**Sus scrofa RAB27A Ras-related protein Rab-27A**

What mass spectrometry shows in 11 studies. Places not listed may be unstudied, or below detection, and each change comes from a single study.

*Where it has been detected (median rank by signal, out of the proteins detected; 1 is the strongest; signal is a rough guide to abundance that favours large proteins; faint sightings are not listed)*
- adenohypophysis; rank 270 of 2600 (1 study)
- stomach fundus; rank 370 of 2400 (1 study)
- stomach pylorus; rank 530 of 3000 (1 study)
- pancreas; rank 990 of 6500 (2 studies, 710 to 1300)
- cecum; rank 930 of 3500 (1 study)
- lung; rank 1200 of 4600 (1 study)
- peripheral blood mononuclear cells; rank 1000 of 2800 (1 study)
- lung; rank 1600 of 6100 (1 study)
- proximal colon; rank 1300 of 3500 (1 study)
- distal colon; rank 1300 of 3200 (1 study)
- pancreatic ductal organoids; rank 2300 of 8300 (1 study)
- ileum; rank 1700 of 3300 (1 study)
- lung upper lobe; rank 1700 of 2900 (1 study)
- lung lower lobe; rank 1800 of 3200 (1 study)
- anterior pituitary cells; rank 3700 of 6400 (1 study)

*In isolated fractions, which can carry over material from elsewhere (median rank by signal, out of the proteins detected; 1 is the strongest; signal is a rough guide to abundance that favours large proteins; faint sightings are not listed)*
- gastric parietal cells, tubulovesicles; rank 53 of 2400 (1 study)
- gastric parietal cells, stimulation-associated vesicles; rank 150 of 2400 (1 study)

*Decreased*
- GHR knockout vs wild type — adenohypophysis of 6-month-old pigs — 2x (n=4)